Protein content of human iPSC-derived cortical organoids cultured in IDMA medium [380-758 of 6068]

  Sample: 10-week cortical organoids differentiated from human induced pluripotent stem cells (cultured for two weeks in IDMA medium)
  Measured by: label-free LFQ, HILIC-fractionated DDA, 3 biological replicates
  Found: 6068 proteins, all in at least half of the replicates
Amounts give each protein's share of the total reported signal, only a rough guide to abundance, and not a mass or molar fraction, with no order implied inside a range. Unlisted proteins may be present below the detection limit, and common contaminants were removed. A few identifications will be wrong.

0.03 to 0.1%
Gene	Accession
ACOX1	Q15067
ACSL4	O60488
ACTR2	P61160
ADD2	P35612
AFDN	P55196
AGK	Q53H12
AHSA1	O95433
AIFM1	O95831
AK1	P00568
AKAP12	Q02952
AKR1A1	P14550
ALCAM	Q13740
ALDH5A1	P51649
AP2A1	O95782
AP2A2	O94973
AP3B2	Q13367
AP3D1	O14617
ARHGAP1	Q07960
ARHGAP35	Q9NRY4
ARL3	P36405
ARPC1A	E9PF58
ARPC2	O15144
ASAH1	Q13510
ATAD3A	Q9NVI7
ATIC	P31939
ATP1B3	P54709
ATP2B1	P20020
ATP5PB	P24539
ATP6V0A1	Q93050
ATP6V1D	Q9Y5K8
ATP6V1E1	P36543
ATP6V1H	Q9UI12
BTF3L4	Q96K17
CAP1	Q01518
CAPRIN1	Q14444
CAPZA2	P47755
CARS1	P49589
CBR1	P16152
CD47	Q08722
CDC42	P60953
CDC42BPB	Q9Y5S2
CDH13	P55290
CENPV	Q7Z7K6
CHD4	Q14839
CHRDL1	Q9BU40
CLASP2	E3W994
CLIP2	Q9UDT6
CMAS	Q8NFW8
CNP	P09543
COPB1	P53618
COPB2	P35606
CORO1A	P31146
CORO1C	Q9ULV4
COTL1	Q14019
COX4I1	P13073
CSDE1	O75534
CSNK2A1/CSNK2A3	P68400
CSNK2B	P67870
CTNNA1	P35221
CTNND1	O60716
CTNND2	Q9UQB3
DARS1	P14868
DDB1	Q16531
DDOST	P39656
DDX6	P26196
DHX15	O43143
DLAT	P10515
DLD	P09622
DLST	P36957
DMXL2	Q8TDJ6
DNAJA1	P31689
DNM1	Q05193
DNM2	P50570
DNM3	Q9UQ16
DYNC1I1	O14576
DYNC1LI2	O43237
ECHS1	P30084
EIF2S3/EIF2S3B	P41091
EIF3A	Q14152
EIF3B	P55884
EIF4A2	Q14240
EIF4G1	Q04637
ELAVL1	Q15717
ELAVL3	Q14576
ELOB	Q15370
EMD	P50402
ENOPH1	Q9UHY7
EPRS1	P07814
ESD	P10768
EZR	P15311
FARSA	Q9Y285
FBL	P22087
FDPS	P14324
FHL1	Q13642
FKBP4	Q02790
FUBP1	Q96AE4
GAA	P10253
GAPDH	P04406
GARS1	P41250
GART	P22102
GDAP1L1	Q96MZ0
GET3	O43681
GIT1	Q9Y2X7
GLOD4	Q9HC38
GNA11	P29992
GPM6A	P51674
GPRIN1	Q7Z2K8
GRB2	P62993
GRHPR	Q9UBQ7
GSPT1	P15170
GSTM3	P21266
GTF2I	P78347
H1-0	P07305
H1-10	Q92522
HADHA	P40939
HARS1	P12081
HDGF	P51858
HDGFL3	Q9Y3E1
HDLBP	Q00341
HECTD4	Q9Y4D8
HMGB2	P26583
HNRNPDL	O14979
HNRNPH3	P31942
HNRNPUL1	Q9BUJ2
HPRT1	P00492
HSD17B10	Q99714
HSD17B4	P51659
IARS1	P41252
IARS2	Q9NSE4
IDH3A	P50213
ILF2	Q12905
IPO5	O00410
IPO7	O95373
IRGQ	Q8WZA9
KCTD12	Q96CX2
KIF21A	Q7Z4S6
KIF21B	O75037
KIF5B	P33176
KRAS	P01116
KTN1	Q86UP2
LARP1	Q6PKG0
LARS1	Q9P2J5
LASP1	Q14847
LRRC47	Q8N1G4
LRRC59	Q96AG4
LSAMP	Q13449
LSM14B	Q9BX40
LTA4H	P09960
MAP1LC3B/MAP1LC3B2	Q9GZQ8
MAP1S	Q66K74
MAP4	P27816
MAP6	Q96JE9
MAPK1	P28482
MAPRE1	Q15691
MARS1	P56192
ME2	P23368
MECP2	P51608
MTCH2	Q9Y6C9
MVD	P53602
NAGK	Q9UJ70
NAMPT	P43490
NAP1L1	P55209
NAPA	P54920
NCAM2	O15394
NCAN	O14594
NCDN	Q9UBB6
NDUFS2	O75306
NDUFV1	P49821
NEDD4L	Q96PU5
NEO1	Q92859
NFASC	O94856
NIPSNAP1	Q9BPW8
NIPSNAP3A	Q9UFN0
NONO	Q15233
NOVA2	Q9UNW9
NPM1	P06748
NUMA1	Q14980
OGA	O60502
OSBPL8	Q9BZF1
PA2G4	Q9UQ80
PANK4	Q9NVE7
PCBP1	Q15365
PCBP2	Q15366
PCMT1	P22061
PCYOX1	Q9UHG3
PDCD6IP	Q8WUM4
PDHA1	P08559
PDXP	Q96GD0
PFKL	P17858
PFN1	P07737
PLXNA4	Q9HCM2
PPFIA3	O75145
PPP1CA	P62136
PPP1R12A	O14974
PPP2R2A	P63151
PPP3CA	Q08209
PRCP	P42785
PRDX4	Q13162
PREP	P48147
PRKAR2A	P13861
PRKCE	Q02156
PRKCSH	P14314
PRKRA	O75569
PRPS1	P60891
PRR36	Q9H6K5
PSMA1	P25786
PSMA3	P25788
PSMA4	P25789
PSMA5	P28066
PSMA6	P60900
PSMB5	P28074
PSMC1	P62191
PSMC2	P35998
PSMC5	P62195
PSMD3	O43242
PSMD6	Q15008
PSMD7	P51665
PTBP2	Q9UKA9
PTPN11	Q06124
PTPRZ1	P23471
RAB10	P61026
RAB14	P61106
RAC1/RAC2	P63000
RACK1	P63244
RANBP2	P49792
RAP1B/RAP1BL	P61224
RAP1GDS1	P52306
RBBP7	Q16576
RBM14	Q96PK6
RCN2	Q14257
RHOA	P61586
RPL11	P62913
RPL12	P30050
RPL15	P61313
RPL27	P61353
RPL5	P46777
RPLP2	P05387
RPS11	P62280
RPS14	P62263
RPS16	P62249
RPS2	P15880
RPS20	P60866
RPS3A	P61247
RPS5	P46782
RPS8	P62241
RPSA	P08865
RTCB	Q9Y3I0
RUFY3	Q7L099
RUVBL1	Q9Y265
RUVBL2	Q9Y230
SAFB	Q15424
SARS1	P49591
SCARB2	Q14108
SDCBP	O00560
SEPTIN11	Q9NVA2
SEPTIN2	Q15019
SF3A1	Q15459
SF3B3	Q15393
SFXN1	Q9H9B4
SH3BGRL	O75368
SH3GL1	Q99961
SLC25A1	P53007
SLC25A11	Q02978
SLC25A12	O75746
SLC25A3	Q00325
SLC25A4	P12235
SLIT1	O75093
SMAD2	Q15796
SNAP91	O60641
SND1	Q7KZF4
SOD2	P04179
SRM	P19623
SRSF7	Q16629
SSB	P05455
ST13/ST13P5	P50502
STRAP	Q9Y3F4
STX1A	Q16623
STX1B	P61266
STX7	O15400
SUCLA2	A0A2R8YDQ9
SYN2	Q92777
SYNJ1	O43426
TAF15	Q92804
TAGLN3	Q9UI15
TBCA	O75347
TBCD	Q9BTW9
THRAP3	Q9Y2W1
THY1	P04216
TIPRL	O75663
TM9SF3	Q9HD45
TOP1	P11387
TP53BP1	Q12888
TPP2	P29144
TPR	P12270
TRA2B	P62995
TRAP1	Q12931
TUBB3	Q13509
TUBB8/TUBB8B	Q3ZCM7
TXNL1	O43396
TXNRD1	Q16881
U2AF2	P26368
UBA6	A0AVT1
UBE2L3	P68036
UGGT1	Q9NYU2
UPF1	Q92900
UQCRC2	P22695
USO1	O60763
USP14	P54578
VAPA	Q9P0L0
VARS1	P26640
VTA1	Q9NP79
WDR37	Q9Y2I8
WDR47	O94967
XPNPEP1	Q9NQW7
XPO1	O14980
YARS1	P54577
YWHAQ	P27348

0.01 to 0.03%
Gene	Accession
ABAT	P80404
ACACA	Q13085
ALDH7A1	P49419
AMPH	P49418
ARPC4	P59998
ATP2B2	Q01814
CAPZB	P47756
CDH2	P19022
CORO7	P57737
CTBP1	Q13363
CUL3	Q13618
DCTN4	Q9UJW0
DSTN	P60981
EHD1	Q9H4M9
EIF2S1	P05198
EIF4G2	P78344
ERGIC1	Q969X5
FH	P07954
GSTM2	P28161
GUK1	Q16774
HDGFL2	Q7Z4V5
IGSF8	Q969P0
ITSN1	Q15811
KBTBD11	O94819
KPNB1	Q14974
LMAN2	Q12907
MARCKSL1	P49006
MYEF2	Q9P2K5
NAP1L4	Q99733
NDRG2	Q9UN36
NRXN1	Q9ULB1
NUCB1	Q02818
NUDC	Q9Y266
OAT	P04181
OCIAD1	Q9NX40
OPCML	Q14982
PABPN1	Q86U42
PALM	O75781
PHGDH	O43175
PLCB1	Q9NQ66
POR	P16435
PRPF19	Q9UMS4
PRPSAP2	O60256
PSMD13	Q9UNM6
PSPC1	Q8WXF1
RARS1	P54136
RPL17	P18621
RPL7	P18124
SBF1	O95248
SCCPDH	Q8NBX0
SF3B2	Q13435
SLC25A13	Q9UJS0
SMC1A	Q14683
SRCIN1	Q9C0H9
SRP14	P37108
SUGP2	Q8IX01
TARDBP	Q13148
TMEM43	Q9BTV4
TMOD2	Q9NZR1
TSN	Q15631
UBE2O	Q9C0C9
YKT6	O15498